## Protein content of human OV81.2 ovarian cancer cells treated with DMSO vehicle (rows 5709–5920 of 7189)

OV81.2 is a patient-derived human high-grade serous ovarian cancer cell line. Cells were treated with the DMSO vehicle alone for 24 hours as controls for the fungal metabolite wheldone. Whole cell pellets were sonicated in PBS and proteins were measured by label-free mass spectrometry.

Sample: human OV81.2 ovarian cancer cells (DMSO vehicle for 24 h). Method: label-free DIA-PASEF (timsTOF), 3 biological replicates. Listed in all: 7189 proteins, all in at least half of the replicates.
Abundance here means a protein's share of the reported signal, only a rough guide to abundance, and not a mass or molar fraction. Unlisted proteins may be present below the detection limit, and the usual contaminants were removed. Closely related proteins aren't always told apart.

Multiple coagulation factor deficiency protein 2 (MCFD2) [Q8NI22]	13 ppm
Heparanase (HPSE) [Q9Y251]	13 ppm
Plasminogen receptor (KT) (PLGRKT) [Q9HBL7]	13 ppm
Volume-regulated anion channel subunit LRRC8A (LRRC8A) [Q8IWT6]	13 ppm
Regulator of nonsense transcripts 3B (UPF3B) [Q9BZI7]	13 ppm
Protein-S-isoprenylcysteine O-methyltransferase (ICMT) [O60725]	13 ppm
Angiomotin-like protein 2 (AMOTL2) [Q9Y2J4]	13 ppm
Cyclin-T2 (CCNT2) [O60583]	13 ppm
Mitochondrial nicotinamide adenine dinucleotide transporter SLC25A51 (SLC25A51) [Q9H1U9]	13 ppm
Protein FAM3A (FAM3A) [P98173]	13 ppm
Nuclear receptor coactivator 4 (NCOA4) [Q13772]	13 ppm
Calmodulin-lysine N-methyltransferase (CAMKMT) [Q7Z624]	13 ppm
Tuftelin (TUFT1) [Q9NNX1]	13 ppm
Mediator of RNA polymerase II transcription subunit 25 (MED25) [Q71SY5]	13 ppm
Integrin alpha-3 (ITGA3) [P26006]	13 ppm
2-oxoadipate dehydrogenase complex component E1 (DHTKD1) [Q96HY7]	13 ppm
LETM1 domain-containing protein 1 (LETMD1) [Q6P1Q0]	13 ppm
Gametogenetin-binding protein 2 (GGNBP2) [Q9H3C7]	13 ppm
GDP-D-glucose phosphorylase 1 (GDPGP1) [Q6ZNW5]	13 ppm
Neural cell adhesion molecule 1 (NCAM1) [P13591]	13 ppm
Tubulin polyglutamylase TTLL5 (TTLL5) [Q6EMB2]	13 ppm
2-(3-amino-3-carboxypropyl)histidine synthase subunit 2 (DPH2) [Q9BQC3]	13 ppm
Histone-lysine N-methyltransferase SETD2 (SETD2) [Q9BYW2]	13 ppm
Rho GTPase-activating protein 18 (ARHGAP18) [Q8N392]	13 ppm
HEAT repeat-containing protein 6 (HEATR6) [Q6AI08]	13 ppm
Voltage-dependent calcium channel subunit alpha-2/delta-1 (CACNA2D1) [P54289]	13 ppm
Serine protease FAM111A (FAM111A) [Q96PZ2]	13 ppm
Calcium and integrin-binding protein 1 (CIB1) [Q99828]	13 ppm
Coxsackievirus and adenovirus receptor (CXADR) [P78310]	13 ppm
Sodium- and chloride-dependent glycine transporter 1 (SLC6A9) [P48067]	13 ppm
Protein SREK1IP1 (SREK1IP1) [Q8N9Q2]	13 ppm
TBC1 domain family member 10A (TBC1D10A) [Q9BXI6]	13 ppm
Protein FRA10AC1 (FRA10AC1) [Q70Z53]	13 ppm
Threonine--tRNA ligase 2, cytoplasmic (TARS3) [A2RTX5]	13 ppm
Thioredoxin-like protein 4A (TXNL4A) [P83876]	13 ppm
Protein SHQ1 homolog (SHQ1) [Q6PI26]	13 ppm
Guanine nucleotide-binding protein G(I)/G(S)/G(O) subunit gamma-2 (GNG2) [P59768]	13 ppm
Patatin-like phospholipase domain-containing protein 4 (PNPLA4) [P41247]	13 ppm
UAP56-interacting factor (FYTTD1) [Q96QD9]	13 ppm
Sulfotransferase 1A1 (SULT1A1) [P50225]	13 ppm
Nucleoside diphosphate phosphatase ENTPD5 (ENTPD5) [O75356]	13 ppm
Phospholipid-transporting ATPase IC (ATP8B1) [O43520]	13 ppm
Snurportin-1 (SNUPN) [O95149]	13 ppm
Arginine-glutamic acid dipeptide repeats protein (RERE) [Q9P2R6]	13 ppm
Ankyrin-2 (ANK2) [Q01484]	13 ppm
Ubinuclein-2 (UBN2) [Q6ZU65]	13 ppm
Thiol S-methyltransferase TMT1A (TMT1A) [Q9H8H3]	13 ppm
E3 ubiquitin-protein ligase MIB1 (MIB1) [Q86YT6]	13 ppm
KAT8 regulatory NSL complex subunit 1 (KANSL1) [Q7Z3B3]	13 ppm
Antigen peptide transporter 1 (TAP1) [Q03518]	13 ppm
Zinc transporter ZIP6 (SLC39A6) [Q13433]	13 ppm
Voltage-gated potassium channel subunit beta-2 (KCNAB2) [Q13303]	13 ppm
Atrophin-1 (ATN1) [P54259]	13 ppm
Intraflagellar transport protein 140 homolog (IFT140) [Q96RY7]	13 ppm
Glycerol kinase 5 (GK5) [Q6ZS86]	13 ppm
Sortilin (SORT1) [Q99523]	13 ppm
Mitogen-activated protein kinase kinase kinase 7 (MAP3K7) [O43318]	13 ppm
CCR4-NOT transcription complex subunit 6-like (CNOT6L) [Q96LI5]	13 ppm
Leucine-rich repeat-containing protein 57 (LRRC57) [Q8N9N7]	13 ppm
Secernin-3 (SCRN3) [Q0VDG4]	13 ppm
Coiled-coil domain-containing protein 102A (CCDC102A) [Q96A19]	13 ppm
Rho guanine nucleotide exchange factor 16 (ARHGEF16) [Q5VV41]	13 ppm
FERM, ARHGEF and pleckstrin domain-containing protein 1 (FARP1) [Q9Y4F1]	13 ppm
UPF0235 protein C15orf40 (C15orf40) [Q8WUR7]	13 ppm
Plasmanylethanolamine desaturase 1 (PEDS1) [A5PLL7]	13 ppm
Plasma alpha-L-fucosidase (FUCA2) [Q9BTY2]	13 ppm
Protein GPR108 (GPR108) [Q9NPR9]	13 ppm
TNF receptor-associated factor 6 (TRAF6) [Q9Y4K3]	13 ppm
Serine/threonine-protein kinase N3 (PKN3) [Q6P5Z2]	13 ppm
Transcription factor Dp-1 (TFDP1) [Q14186]	13 ppm
BRISC complex subunit Abraxas 2 (ABRAXAS2) [Q15018]	13 ppm
5'-AMP-activated protein kinase catalytic subunit alpha-2 (PRKAA2) [P54646]	13 ppm
Corepressor interacting with RBPJ 1 (CIR1) [Q86X95]	13 ppm
Ankyrin repeat domain-containing protein 27 (ANKRD27) [Q96NW4]	13 ppm
Neogenin (NEO1) [Q92859]	13 ppm
Rho GTPase-activating protein 12 (ARHGAP12) [Q8IWW6]	13 ppm
tRNA N(3)-cytidine methyltransferase METTL2B (METTL2B) [Q6P1Q9]	13 ppm
Alternative protein MKKS (MKKS) [Q9HB66]	13 ppm
CLK4-associating serine/arginine rich protein (CLASRP) [Q8N2M8]	13 ppm
Complex I assembly factor TMEM126B, mitochondrial (TMEM126B) [Q8IUX1]	13 ppm
Progranulin (GRN) [P28799]	13 ppm
Centromere protein C (CENPC) [Q03188]	13 ppm
Gamma-interferon-inducible lysosomal thiol reductase (IFI30) [P13284]	13 ppm
Vacuolar protein sorting-associated protein 51 homolog (VPS51) [Q9UID3]	13 ppm
Beclin-1 (BECN1) [Q14457]	13 ppm
Lysophospholipase D GDPD1 (GDPD1) [Q8N9F7]	13 ppm
AP-1 complex subunit sigma-2 (AP1S2) [P56377]	13 ppm
UPF0690 protein C1orf52 (C1orf52) [Q8N6N3]	13 ppm
Checkpoint protein HUS1 (HUS1) [O60921]	13 ppm
Leucine-rich repeat-containing protein 20 (LRRC20) [Q8TCA0]	13 ppm
Zinc finger MYM-type protein 1 (ZMYM1) [Q5SVZ6]	13 ppm
PDZ domain-containing protein 8 (PDZD8) [Q8NEN9]	13 ppm
Dol-P-Man:Man(7)GlcNAc(2)-PP-Dol alpha-1,6-mannosyltransferase (ALG12) [Q9BV10]	13 ppm
Vacuolar protein sorting-associated protein 8 homolog (VPS8) [Q8N3P4]	13 ppm
Small ribosomal subunit protein mS37 (CHCHD1) [Q96BP2]	13 ppm
F-box only protein 21 (FBXO21) [O94952]	13 ppm
SLAIN motif-containing protein 2 (SLAIN2) [Q9P270]	12 ppm
Type-1 angiotensin II receptor-associated protein (AGTRAP) [Q6RW13]	12 ppm
Syntaxin-16 (STX16) [O14662]	12 ppm
Spindle assembly abnormal protein 6 homolog (SASS6) [Q6UVJ0]	12 ppm
Transmembrane protein 87B (TMEM87B) [Q96K49]	12 ppm
Sororin (CDCA5) [Q96FF9]	12 ppm
Cysteine-rich and transmembrane domain-containing protein 1 (CYSTM1) [Q9H1C7]	12 ppm
Cationic amino acid transporter 2 (SLC7A2) [P52569]	12 ppm
Monocarboxylate transporter 4 (SLC16A3) [O15427]	12 ppm
FAST kinase domain-containing protein 1, mitochondrial (FASTKD1) [Q53R41]	12 ppm
SPATS2-like protein (SPATS2L) [Q9NUQ6]	12 ppm
Prostamide/prostaglandin F synthase (PRXL2B) [Q8TBF2]	12 ppm
BRCA2-interacting transcriptional repressor EMSY (EMSY) [Q7Z589]	12 ppm
Cytochrome c oxidase copper chaperone (COX17) [Q14061]	12 ppm
Kelch-like protein 11 (KLHL11) [Q9NVR0]	12 ppm
Small integral membrane protein 13 (SMIM13) [P0DJ93]	12 ppm
Centrosomal protein of 78 kDa (CEP78) [Q5JTW2]	12 ppm
SUZ RNA-binding domain-containing (SZRD1) [Q7Z422]	12 ppm
Protein phosphatase 1 regulatory subunit 21 (PPP1R21) [Q6ZMI0]	12 ppm
LIM domain kinase 2 (LIMK2) [P53671]	12 ppm
Mitochondrial fission regulator 2 (MTFR2) [Q6P444]	12 ppm
Calcium-activated potassium channel subunit alpha-1 (KCNMA1) [Q12791]	12 ppm
GDP-Man:Man(3)GlcNAc(2)-PP-Dol alpha-1,2-mannosyltransferase (ALG11) [Q2TAA5]	12 ppm
Dedicator of cytokinesis protein 5 (DOCK5) [Q9H7D0]	12 ppm
Alpha-ketoglutarate-dependent dioxygenase alkB homolog 4 (ALKBH4) [Q9NXW9]	12 ppm
Fizzy-related protein homolog (FZR1) [Q9UM11]	12 ppm
Protein phosphatase 1 regulatory subunit 3D (PPP1R3D) [O95685]	12 ppm
Zinc finger protein 581 (ZNF581) [Q9P0T4]	12 ppm
Cellular retinoic acid-binding protein 2 (CRABP2) [P29373]	12 ppm
Rho GTPase-activating protein SYDE1 (SYDE1) [Q6ZW31]	12 ppm
AarF domain-containing protein kinase 1 (ADCK1) [Q86TW2]	12 ppm
Delta-aminolevulinic acid dehydratase (ALAD) [P13716]	12 ppm
Transcription initiation factor TFIID subunit 1 (TAF1) [P21675]	12 ppm
PRELI domain containing protein 3B (PRELID3B) [Q9Y3B1]	12 ppm
Protein Shroom2 (SHROOM2) [Q13796]	12 ppm
General transcription factor IIH subunit 5 (GTF2H5) [Q6ZYL4]	12 ppm
Fatty acid desaturase 3 (FADS3) [Q9Y5Q0]	12 ppm
Protection of telomeres protein 1 (POT1) [Q9NUX5]	12 ppm
Phospholysine phosphohistidine inorganic pyrophosphate phosphatase (LHPP) [Q9H008]	12 ppm
FIGNL1-interacting regulator of recombination and mitosis (FIRRM) [Q9NSG2]	12 ppm
Kelch-like protein 12 (KLHL12) [Q53G59]	12 ppm
Eukaryotic elongation factor 2 kinase (EEF2K) [O00418]	12 ppm
G-protein-signaling modulator 1 (GPSM1) [Q86YR5]	12 ppm
Polyisoprenoid diphosphate/phosphate phosphohydrolase PLPP6 (PLPP6) [Q8IY26]	12 ppm
Dipeptidyl peptidase 8 (DPP8) [Q6V1X1]	12 ppm
Monoacylglycerol lipase ABHD6 (ABHD6) [Q9BV23]	12 ppm
Guanine nucleotide-binding protein subunit beta-like protein 1 (GNB1L) [Q9BYB4]	12 ppm
Receptor-type tyrosine-protein phosphatase kappa (PTPRK) [Q15262]	12 ppm
NEDD4-like E3 ubiquitin-protein ligase WWP1 (WWP1) [Q9H0M0]	12 ppm
Cholinesterase (BCHE) [P06276]	12 ppm
Gem-associated protein 7 (GEMIN7) [Q9H840]	12 ppm
Uroporphyrinogen-III synthase (Mgu) [P10746]	12 ppm
Ubinuclein-1 (UBN1) [Q9NPG3]	12 ppm
B-cell CLL/lymphoma 9 protein (BCL9) [O00512]	12 ppm
Transmembrane protein 256 (TMEM256) [Q8N2U0]	12 ppm
Sister chromatid cohesion protein DCC1 (DSCC1) [Q9BVC3]	12 ppm
Calmodulin-regulated spectrin-associated protein 3 (CAMSAP3) [Q9P1Y5]	12 ppm
Breast cancer type 1 susceptibility protein (BRCA1) [P38398]	12 ppm
CD9 antigen (CD9) [P21926]	12 ppm
von Hippel-Lindau disease tumor suppressor (VHL) [P40337]	12 ppm
Protein SCAI (SCAI) [Q8N9R8]	12 ppm
Sterile alpha motif domain-containing protein 9 (SAMD9) [Q5K651]	12 ppm
2-oxoisovalerate dehydrogenase subunit beta, mitochondrial (BCKDHB) [P21953]	12 ppm
Protein mono-ADP-ribosyltransferase PARP10 (PARP10) [Q53GL7]	12 ppm
MAP/microtubule affinity-regulating kinase 3 (MARK3) [P27448]	12 ppm
Ras-related protein Rab-20 (RAB20) [Q9NX57]	12 ppm
B-cell CLL/lymphoma 7 protein family member B (BCL7B) [Q9BQE9]	12 ppm
GRIP and coiled-coil domain-containing protein 1 (GCC1) [Q96CN9]	12 ppm
Ephrin type-A receptor 2 (EPHA2) [P29317]	12 ppm
Intermembrane lipid transfer protein VPS13B (VPS13B) [Q7Z7G8]	12 ppm
Protein kintoun (DNAAF2) [Q9NVR5]	12 ppm
ER membrane protein complex subunit 10 (EMC10) [Q5UCC4]	12 ppm
ATP-binding cassette sub-family C member 4 (ABCC4) [O15439]	12 ppm
WD repeat-containing protein 7 (WDR7) [Q9Y4E6]	12 ppm
Alpha/beta hydrolase domain-containing protein 17B (ABHD17B) [Q5VST6]	12 ppm
Mediator of RNA polymerase II transcription subunit 19 (MED19) [A0JLT2]	12 ppm
WD repeat-containing protein 47 (WDR47) [O94967]	12 ppm
Methyl-CpG-binding domain protein 1 (MBD1) [Q9UIS9]	12 ppm
Putative pre-mRNA-splicing factor ATP-dependent RNA helicase DHX32 (DHX32) [Q7L7V1]	12 ppm
DmX-like protein 1 (DMXL1) [Q9Y485]	12 ppm
Nuclear prelamin A recognition factor (NARF) [Q9UHQ1]	12 ppm
Protein DENND6A (DENND6A) [Q8IWF6]	12 ppm
Chondroitin sulfate proteoglycan 4 (CSPG4) [Q6UVK1]	12 ppm
3-oxoacyl-[acyl-carrier-protein] reductase (CBR4) [Q8N4T8]	12 ppm
Insulin-like growth factor-binding protein 3 (IGFBP3) [P17936]	12 ppm
Transmembrane protein 14C (TMEM14C) [Q9P0S9]	12 ppm
Fanconi anemia group A protein (FANCA) [O15360]	12 ppm
Nuclear receptor coactivator 6 (NCOA6) [Q14686]	12 ppm
AP-3 complex subunit sigma-2 (AP3S2) [P59780]	12 ppm
Dihydropyrimidinase-related protein 4 (DPYSL4) [O14531]	12 ppm
Ubiquitin-like protein 3 (UBL3) [O95164]	12 ppm
Receptor-type tyrosine-protein phosphatase S (PTPRS) [Q13332]	12 ppm
Lysyl oxidase homolog 4 (LOXL4) [Q96JB6]	12 ppm
Max-binding protein MNT (MNT) [Q99583]	12 ppm
G2 and S phase-expressed protein 1 (GTSE1) [Q9NYZ3]	12 ppm
E3 ubiquitin-protein ligase TRIM11 (TRIM11) [Q96F44]	12 ppm
Attractin (ATRN) [O75882]	12 ppm
Presenilin-1 (PSEN1) [P49768]	12 ppm
Cytochrome P450 4V2 (CYP4V2) [Q6ZWL3]	12 ppm
G patch domain-containing protein 11 (GPATCH11) [Q8N954]	12 ppm
Apolipoprotein E (APOE) [P02649]	12 ppm
Pleckstrin homology domain-containing family A member 5 (PLEKHA5) [Q9HAU0]	12 ppm
CTTNBP2 N-terminal-like protein (CTTNBP2NL) [Q9P2B4]	12 ppm
GDNF-inducible zinc finger protein 1 (GZF1) [Q9H116]	12 ppm
Mucosa-associated lymphoid tissue lymphoma translocation protein 1 (MALT1) [Q9UDY8]	12 ppm
UDP-N-acetylglucosamine transferase subunit ALG13 (ALG13) [Q9NP73]	12 ppm
BLOC-2 complex member HPS6 (HPS6) [Q86YV9]	12 ppm
GA-binding protein subunit beta-1 (GABPB1) [Q06547]	12 ppm
Beta-1,4-galactosyltransferase 7 (B4GALT7) [Q9UBV7]	12 ppm
DDB1- and CUL4-associated factor 16 (DCAF16) [Q9NXF7]	12 ppm
Adenylate cyclase type 9 (ADCY9) [O60503]	12 ppm
Peptide chain release factor 1-like, mitochondrial (MTRF1L) [Q9UGC7]	12 ppm
Solute carrier family 12 member 9 (SLC12A9) [Q9BXP2]	12 ppm
BTB/POZ domain-containing adapter for CUL3-mediated RhoA degradation protein 3 (KCTD10) [Q9H3F6]	12 ppm
GSK3B-interacting protein (GSKIP) [Q9P0R6]	12 ppm
1-acylglycerol-3-phosphate O-acyltransferase ABHD5 (ABHD5) [Q8WTS1]	12 ppm